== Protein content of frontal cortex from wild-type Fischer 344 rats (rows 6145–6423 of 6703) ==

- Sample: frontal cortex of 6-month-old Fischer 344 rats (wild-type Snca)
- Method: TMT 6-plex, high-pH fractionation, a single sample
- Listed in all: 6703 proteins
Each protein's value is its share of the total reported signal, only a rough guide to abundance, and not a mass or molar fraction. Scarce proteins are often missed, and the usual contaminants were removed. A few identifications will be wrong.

gene	accession	name	abundance (ppm)
Mrpl34	Q5XFV6	Ribosomal protein L34	6.3
Phactr4	M0R7T1	Phosphatase and actin regulator	6.3
Mrpl10	P0C2C4	Large ribosomal subunit protein uL10m	6.3
Timmdc1	Q6AY94	Complex I assembly factor TIMMDC1, mitochondrial	6.3
Dpy19l3	D4A9G5	Dpy-19 like C-mannosyltransferase 3	6.3
Rnf213	F1M0R1	Ring finger protein 213	6.3
Chka	Q01134	Choline kinase alpha	6.2
Matn4	D3ZMS3	Matrilin 4	6.2
Efhd1	D4A9T5	EF-hand domain family, member D1	6.2
Fmo1	P36365	Flavin-containing monooxygenase 1	6.2
Ric1	D4A224	Protein RIC1 homolog	6.2
A0A0G2JXG5	A0A0G2JXG5		6.2
Rai14	Q5U312	Ankycorbin	6.2
Tex10	D4A401	Testis expressed 10	6.1
Ncoa1	A0A0G2JZG4	Nuclear receptor coactivator	6.1
Bank1	Q6TUE0	B-cell scaffold protein with ankyrin repeats 1	6.1
Xkr7	Q5GH56	XK-related protein 7	6.1
Polr3b	D3ZV30	DNA-directed RNA polymerase	6.1
Tmem168	Q5PQM0	Transmembrane protein 168	6.1
Sec11a	P42667	Signal peptidase complex catalytic subunit SEC11A	6.1
Prorp	B5DF07	Mitochondrial ribonuclease P catalytic subunit	6.1
Cdc42ep1	A1A5P0	Cdc42 effector protein 1	6.1
Tfb2m	Q5U2T7	Dimethyladenosine transferase 2, mitochondrial	6.1
Ypel5	D4A4Q3	Protein yippee-like	6.1
Virma	D3ZKC9	Vir like m6A methyltransferase associated	6.1
Bet1	Q62896	BET1 homolog	6.1
Epb41l5	Q5FVG2	Band 4.1-like protein 5	6
Rabac1	O35394	Prenylated Rab acceptor protein 1	6
Ddx20	F1MAM8	Probable ATP-dependent RNA helicase DDX20	6
M0R970	M0R970		6
Pcdhgb5	D4ACU2		6
Carhsp1	Q9WU49	Calcium-regulated heat stable protein 1	6
Ckm	P00564	Creatine kinase M-type	6
Pofut1	Q6EV70	GDP-fucose protein O-fucosyltransferase 1	6
Fbxo44	D4A6R1	F-box protein 44	5.9
Tbc1d25	B1WBS1	TBC1 domain family member 25	5.9
Alg12	B1WBY3	Mannosyltransferase	5.9
Ift81	P83829	Intraflagellar transport protein 81 homolog	5.9
Ddr1	Q63474	Epithelial discoidin domain-containing receptor 1	5.9
Tmem201	D3ZBW3	Transmembrane protein 201	5.9
Slc2a6	D3ZLC4	Solute carrier family 2 member 6	5.9
Ube2j2	Q6AYB7	Ubiquitin-conjugating enzyme E2 J2	5.9
Snrpg	B5DEP7	Small nuclear ribonucleoprotein G	5.8
Vstm2l	D3ZDJ6		5.8
Kdm3b	M0RDF1	Lysine-specific demethylase	5.8
Vash1	D4AE85	Vasohibin 1	5.8
Ahctf1	D3ZZZ0	AT hook containing transcription factor 1	5.8
Rapgef3	Q9Z1C8	Rap guanine nucleotide exchange factor 3	5.8
LOC686349	D4A9J4	Histone-lysine N-methyltransferase	5.8
Ext1	G3V901	Exostosin-1	5.8
Sesn3	D4A469	Sestrin 3	5.8
Fbxl2	F1M768	F-box and leucine-rich repeat protein 2	5.8
Clcn4	P51794	H(+)/Cl(-) exchange transporter 4	5.8
Gpaa1	Q6AYM8	GPI-anchor transamidase component GPAA1	5.8
Whrn	Q810W9	Whirlin	5.8
Nol9	Q4G021	Nol9 protein	5.8
Crebbp	Q6JHU9	Histone lysine acetyltransferase CREBBP	5.7
Tpm2	P58775	Tropomyosin beta chain	5.7
Rpp30	D3ZU51	Ribonuclease P/MRP subunit p30	5.7
Mrpl51	D3ZPE6	Large ribosomal subunit protein mL51	5.7
Gtpbp4	Q99P77	GTP-binding protein 4	5.7
Mbd3	F7EY92	Methyl-CpG binding domain protein 3	5.7
Ddx47	G3V727	Probable ATP-dependent RNA helicase DDX47	5.7
Cd48	P10252	CD48 antigen	5.6
Dyrk1b	D4ACC4	dual-specificity kinase	5.6
A0A0G2JUM8	A0A0G2JUM8		5.6
Cmtm5	A0A096MJN8	CKLF-like MARVEL transmembrane domain containing 5	5.6
Rhbdf1	Q499S9	Inactive rhomboid protein 1	5.6
Eola2	D3ZPT1	Endothelium and lymphocyte associated ASCH domain 2	5.6
Gabrg1	P23574	Gamma-aminobutyric acid receptor subunit gamma-1	5.6
Prelid3b	Q6P9U4	PRELI domain containing protein 3B	5.6
Tmem254	Q5U220	Transmembrane protein 254	5.5
Igsf11	Q5U2P2	Immunoglobulin superfamily member 11	5.5
Kcnj9	Q63511	G protein-activated inward rectifier potassium channel 3	5.5
Panx1	P60570	Pannexin-1	5.5
Sf3b5	D4A5T1	Splicing factor 3B subunit 5	5.5
Ccp110	D4A3J9	Centriolar coiled-coil protein 110	5.5
Ints1	F1M8D7	Integrator complex subunit 1	5.5
Ccdc120	A0A0G2JUY5	Coiled-coil domain containing 120	5.5
Mnat1	Q8CIR5		5.5
Calhm2	Q5RJQ8	Calcium homeostasis modulator protein 2	5.5
Zfp512	D3ZIF0	Zinc finger protein 512	5.5
Mpv17	Q5BK62	Mitochondrial inner membrane protein Mpv17	5.5
Hmbs	P19356	Porphobilinogen deaminase	5.4
Ints4	D3ZZQ6	Integrator complex subunit 4	5.4
Rpia	D4A7L6	Ribose-5-phosphate isomerase	5.4
Zpr1	D3ZWN1	Zinc finger protein ZPR1	5.4
Taf7	B0BN78	TATA-box binding protein associated factor 7	5.4
Pm20d2	D4AAB5	Xaa-Arg dipeptidase	5.4
Klhdc3	Q6AYI2	Kelch domain-containing protein 3	5.4
Mfap3/Mfap3l	Q6AYF7	Microfibril-associated glycoprotein 3	5.4
Notch1	Q07008	Neurogenic locus notch homolog protein 1	5.4
Acbd3	Q7TNY6	Golgi resident protein GCP60	5.4
Cacna1d	P27732	Voltage-dependent L-type calcium channel subunit alpha-1D	5.4
Clstn2	Q8VDA1	Calsyntenin-2	5.4
Iba57	D4ADG2	Iron-sulfur cluster assembly factor IBA57, mitochondrial	5.4
Ift80	Q66HB3	Intraflagellar transport protein 80 homolog	5.3
Mgat1	Q09325	Alpha-1,3-mannosyl-glycoprotein 2-beta-N-acetylglucosaminyltransferase	5.3
Larp7	Q5XI01	La-related protein 7	5.3
Marf1	Q8VIG2	Meiosis regulator and mRNA stability factor 1	5.3
Pcdh20	D4ADD1	Protocadherin-20	5.3
Panx2	P60571	Pannexin-2	5.3
A0A0G2JTS9	A0A0G2JTS9		5.3
Pex13	D4A2Y9	Peroxisomal membrane protein PEX13	5.3
Zfp207	Q498C9	RCG33491, isoform CRA_b	5.3
Gnptab	D3ZKE0	N-acetylglucosamine-1-phosphotransferase subunits alpha/beta	5.3
Smim12	D4ACP2	Small integral membrane protein 12	5.3
Spns1	Q2YDU8	Protein spinster homolog 1	5.3
Pter	Q63530	N-acetyltaurine hydrolase	5.2
Dtd2	B0K034		5.2
Pwp1	D4A1H8	PWP1 homolog, endonuclein	5.2
Vwf	F1M957	von Willebrand factor	5.2
Arhgap6	D3ZC72	Rho GTPase activating protein 6	5.2
Csf1r	A0A0G2KBC4	Tyrosine-protein kinase receptor	5.2
Man2b1	Q6P762	Alpha-mannosidase	5.1
Ppil3	Q812D3	Peptidyl-prolyl cis-trans isomerase-like 3	5.1
Appbp2	A5HK05	Amyloid protein-binding protein 2	5.1
Atpaf2	D3ZTW7	ATP synthase mitochondrial F1 complex assembly factor 2	5.1
Cep97	D4AC95	Centrosomal protein of 97 kDa	5.1
Mapk14	P70618	Mitogen-activated protein kinase 14	5.1
Apoc3	P06759	Apolipoprotein C-III	5.1
Rbm19	D3ZHU8	RNA binding motif protein 19	5.1
Heatr5a	F1LSK5	HEAT repeat containing 5A	5
Mapkapk3	Q66H84	MAP kinase-activated protein kinase 3	5
Ccdc25	D4AAU6	Coiled-coil domain-containing protein 25	5
Coch	B1H259	Cochlin	5
Ttbk2	D3ZN60	Tau tubulin kinase 2	5
Wrn	F1LTH9	Bifunctional 3'-5' exonuclease/ATP-dependent helicase WRN	5
Paxx	A0A0G2QC22	PAXX, non-homologous end joining factor	5
Slitrk2	D3ZK41	SLIT and NTRK-like family, member 2	5
Hmgn3	Q66H40	High mobility group nucleosome-binding domain-containing protein 3	5
Nubp2	Q68FS1	Cytosolic Fe-S cluster assembly factor NUBP2	5
Col6a2	F1LNH3	Collagen type VI alpha 2 chain	5
Orc5	A0A0G2K6D6	Origin recognition complex subunit 5	4.9
Slc6a8	P28570	Sodium- and chloride-dependent creatine transporter 1	4.9
Psmb10	Q4KM35	Proteasome subunit beta type-10	4.9
Nccrp1	D3ZQ18	F-box only protein 50	4.9
Plekhm3	D4A959	Pleckstrin homology domain containing M3	4.9
Ttll7	D4ACG4	Tubulin tyrosine ligase like 7	4.9
Ctnna3	F1M4I1		4.9
Ugdh	O70199	UDP-glucose 6-dehydrogenase	4.9
Mme	P07861	Neprilysin	4.9
Drp2	Q9EPA0	Dystrophin-related protein 2	4.8
Fam98c	F1LQ27	Family with sequence similarity 98, member C	4.8
Zdhhc22	Q2TGI8	Palmitoyltransferase ZDHHC22	4.8
Tmem198	D3ZHB8	Transmembrane protein 198	4.8
Adora1	P25099	Adenosine receptor A1	4.8
Syt9	Q925C0	Synaptotagmin-9	4.8
Pnma3	D3Z8Y9	PNMA family member 3	4.8
A0A0G2K3L0	A0A0G2K3L0		4.7
Serpinf2	Q68FT8	RCG33981, isoform CRA_a	4.7
Plscr4	G3V719	Phospholipid scramblase	4.7
Nfx1	Q4V7B3	Nuclear transcription factor, X-box binding 1	4.7
Tmem41a	B1WC43	Transmembrane protein 41a	4.7
Dgcr2	A0A0G2QC32	Integral membrane protein DGCR2/IDD	4.7
Pmvk	Q5RK24	Phosphomevalonate kinase	4.7
Vwa5b1	D3ZP60	von Willebrand factor A domain containing 5B1	4.7
Srek1	Q9JKL7	Splicing regulatory glutamine/lysine-rich protein 1	4.6
Sntg1	F1M2M1	Syntrophin, gamma 1	4.6
Nif3l1	Q4V7D6	NIF3-like protein 1	4.6
Rtkn	Q6V7V2	Rhotekin	4.6
Cd109	D4A447	CD109 antigen	4.6
Heatr6	A1EC95	HEAT repeat-containing protein 6	4.6
Atrx	A0A0G2JXZ3	Transcriptional regulator ATRX	4.6
Dnaaf9	D3ZVN5	Dynein axonemal assembly factor 9	4.6
Pttg1ip	Q6P767	Pituitary tumor-transforming gene 1 protein-interacting protein	4.6
Pts	P27213	6-pyruvoyl tetrahydrobiopterin synthase	4.6
Rdh16/Rdh7	P50170	Retinol dehydrogenase 16	4.6
Znrd2	D3ZG88	Zinc ribbon domain containing 2	4.6
Thbs1	A0A0G2JV24	Thrombospondin-1	4.6
Stard3	Q5U2T5		4.5
Ntan1	Q5BK79	N-terminal asparagine amidase	4.5
Kcnh2/Kcnh6	O08962	Voltage-gated inwardly rectifying potassium channel KCNH2	4.5
Cdh4	A0A0G2K728	Cadherin-4	4.5
Mdm1	Q5PQN4	Nuclear protein MDM1	4.5
Sf3a2	Q6AXT8	Splicing factor 3A subunit 2	4.4
Rnf170	M0R436		4.4
Nars2	A0A0G2K7D7	asparagine--tRNA ligase	4.4
Abcg1	A0A0G2K987	ATP binding cassette subfamily G member 1	4.4
Ints10	A0A0G2KA04	Integrator complex subunit 10	4.4
Large1	A0A0G2K618	LARGE xylosyl- and glucuronyltransferase 1	4.4
Mlf2	D3ZPN3	Myeloid leukemia factor 2	4.4
Pfkfb4	P25114	6-phosphofructo-2-kinase/fructose-2,6-bisphosphatase 4	4.4
Arpp21	D3ZQR3	cAMP regulated phosphoprotein 21	4.4
Otulinl	Q3B7D8	Inactive ubiquitin thioesterase OTULINL	4.4
Srebf2	Q3T1I5	Sterol regulatory element-binding protein 2	4.4
Mdga1	P85171	MAM domain-containing glycosylphosphatidylinositol anchor protein 1	4.4
Fkbpl	Q6MG81	FK506-binding protein-like	4.4
Fbh1	F1M298	F-box DNA helicase 1	4.4
Phkg2	P31325	Phosphorylase b kinase gamma catalytic chain, liver/testis isoform	4.4
Scap	A2RRU4	Sterol regulatory element-binding protein cleavage-activating protein	4.4
Mfhas1	D3ZJL1	Multifunctional ROCO family signaling regulator 1	4.4
Snf8	Q5RK19	Vacuolar-sorting protein SNF8	4.3
Ankrd63	D3ZKY6		4.3
Mrpl22	P0C2C0	Large ribosomal subunit protein uL22m	4.3
Fam234a	Q5M7W6	Protein FAM234A	4.2
C1qtnf4	F7EUJ8		4.2
Sdhaf3	Q6TUF2	Succinate dehydrogenase assembly factor 3, mitochondrial	4.2
Ccdc32	Q561K4	Coiled-coil domain-containing protein 32	4.2
Scube1	F1M987	Signal peptide, CUB and EGF-like domain-containing protein 1	4.2
Cers1	Q1HL14	Growth differentiation factor 1	4.2
Tctn1	D4A3L5	Tectonic family member 1	4.2
Atg13	D3ZA45	Autophagy-related protein 13	4.2
Edem3	D4AB70	alpha-1,2-Mannosidase	4.1
Dnajc28	Q6AYG2	DnaJ heat shock protein family (Hsp40) member C28	4.1
Itga7	Q63258	Integrin alpha-7	4.1
Efcab14	D3ZTM7	EF-hand calcium binding domain 14	4.1
Tmem178a	Q68FV0	Transmembrane protein 178A	4.1
Tmem266	D3ZYW8	Transmembrane protein 266	4.1
Lsm8	B2RZB6		4.1
Gal3st3	Q505J7	Galactose-3-O-sulfotransferase 3	4.1
Rbfox2	A1A5R1	RNA binding protein fox-1 homolog 2	4.1
Ndc1	Q6AXN4	Nucleoporin NDC1	4.1
Mad1l1	D3ZIV3	Mitotic arrest deficient 1 like 1	4.1
Arsg	Q32KJ9	Arylsulfatase G	4.1
Gng4	O35357	Guanine nucleotide-binding protein subunit gamma	4
Mrs2	Q9ET09	Magnesium transporter MRS2 homolog, mitochondrial	4
Sipa1	Q6I7S1	Signal-induced proliferation-associated protein 1	4
Grid2ip	F1LU68	Delphilin	4
Rassf2/Rassf4	Q3B7D5	Ras association domain-containing protein 2	4
Tnfaip3	M0R7V5	Tumor necrosis factor alpha-induced protein 3	4
Ddx50	D3ZG48	RNA helicase	4
Kcnj12	P52188	ATP-sensitive inward rectifier potassium channel 12	4
Cmtr1	Q5U2Z5	Cap-specific mRNA (nucleoside-2'-O-)-methyltransferase 1	4
Ufm1	Q5BJP3	Ubiquitin-fold modifier 1	4
Dact2	A0A0G2K7K6	Dishevelled-binding antagonist of beta-catenin 2	4
Herc3	D3ZPP6	HECT and RLD domain containing E3 ubiquitin protein ligase 3	4
Ints7	D4ADS6	Integrator complex subunit 7	4
Lrrn1	Q32Q07	Leucine-rich repeat neuronal protein 1	3.9
Mycbp2	A0A1W2Q616	E3 ubiquitin-protein ligase MYCBP2	3.9
Slc25a36	D4ACN9	Solute carrier family 25 member 36	3.9
Bace1	P56819	Beta-secretase 1	3.9
Aqr	A3KNA0		3.9
Plxnb3	D3ZLH5	Plexin-B3	3.9
Arl5a	P51646	ADP-ribosylation factor-like protein 5A	3.9
Col18a1	F1LR02	Collagen type XVIII alpha 1 chain	3.9
Tuba1c	Q6AYZ1	Tubulin alpha-1C chain	3.9
Scly	Q68FT9	Selenocysteine lyase	3.9
Epha10	F1LX55	EPH receptor A10	3.9
Lhfpl4	Q7TSY2	LHFPL tetraspan subfamily member 4 protein	3.9
Ggt5	Q9QWE9	Glutathione hydrolase 5 proenzyme	3.8
Tapt1	D4A533		3.8
Unk	D3ZV40	Unk zinc finger	3.8
Kif1c	O35787	Kinesin-like protein KIF1C	3.8
Phka2	F1M1C9		3.8
Crot	P11466	Peroxisomal carnitine O-octanoyltransferase	3.8
Neu1	Q99PW3	Sialidase-1	3.8
Map2k7	Q4KSH7	Dual specificity mitogen-activated protein kinase kinase 7	3.8
Ppfibp1	D3ZJW3	PPFIA binding protein 1	3.8
Lgals8	Q6IN24	Galectin	3.8
Akap13	F1M3G7	A-kinase anchor protein 13	3.8
Gucy2d	P51839	Guanylate cyclase 2D	3.8
Extl1	D3ZLU1	Exostosin-like 1	3.8
Fastkd3	Q68FN9	FAST kinase domain-containing protein 3, mitochondrial	3.8
Piga	D4AAY7	Phosphatidylinositol glycan anchor biosynthesis, class A	3.8
Cnn2	D3ZRX9	Calponin	3.7
Phf1	Q5XI49	PHD finger protein 1	3.7
Tank	F1M101	TRAF family member-associated NFKB activator	3.7
Gtf2h1	D3ZYG3	General transcription factor IIH subunit 1	3.7
Kcna5	P19024	Potassium voltage-gated channel subfamily A member 5	3.7
N4bp1	D3ZT79	NEDD4-binding protein 1	3.7
Cavin2	Q66H98	Caveolae-associated protein 2	3.7
Slc30a10	D3ZJB7	Solute carrier family 30, member 10	3.7
Naprt	Q6XQN1	Nicotinate phosphoribosyltransferase	3.6
Rbfa	A0A0G2K1B0	Ribosome binding factor A	3.6
Ap1s1	B5DFI3		3.6
Itprid2	D3ZLC3	ITPR interacting domain containing 2	3.5
Jpt2	Q5BK20	Jupiter microtubule associated homolog 2	3.5
Ca5b	Q66HG6	Carbonic anhydrase 5B, mitochondrial	3.5
Sesn1	A0A0G2K4P1	Sestrin 1	3.5
Fam131a	D4ADK8	Family with sequence similarity 131, member A	3.5
Pdcd11	D3ZNI3	Protein RRP5 homolog	3.5
Neurl1	A0A096MJM7	E3 ubiquitin-protein ligase NEURL1	3.5
Chst1	Q5RJQ0	Carbohydrate sulfotransferase 1	3.5
Fgf2	P13109	Fibroblast growth factor 2	3.5
Pex2	P24392	Peroxisome biogenesis factor 2	3.5
Rcbtb1	D4AD40	RCC1 and BTB domain containing protein 1	3.5
Colgalt1	B1H282		3.5
Scyl3	D3ZK09	SCY1 like pseudokinase 3	3.5